**KRT42, IF rod domain-containing protein in Canis lupus [E2R7W6]**

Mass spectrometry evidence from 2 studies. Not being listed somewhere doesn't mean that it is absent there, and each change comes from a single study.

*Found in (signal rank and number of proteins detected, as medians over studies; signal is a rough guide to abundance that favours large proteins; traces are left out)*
SI-6 cells (Canis lupus familiaris with Influenza A virus)  no. 240 of 1300 (1 study)
MDCK cells (Canis lupus familiaris with Influenza A virus)  no. 330 of 1300 (1 study)

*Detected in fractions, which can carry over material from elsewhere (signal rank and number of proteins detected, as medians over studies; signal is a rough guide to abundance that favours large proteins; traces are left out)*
distal colon, mucus  no. 74 of 3600 (1 study)
proximal colon, mucus  no. 86 of 3200 (1 study)
cecum, mucus  no. 110 of 2700 (1 study)
ileum, mucus  no. 170 of 3100 (1 study)
jejunum, mucus  no. 250 of 3500 (1 study)
duodenum, mucus  no. 360 of 3300 (1 study)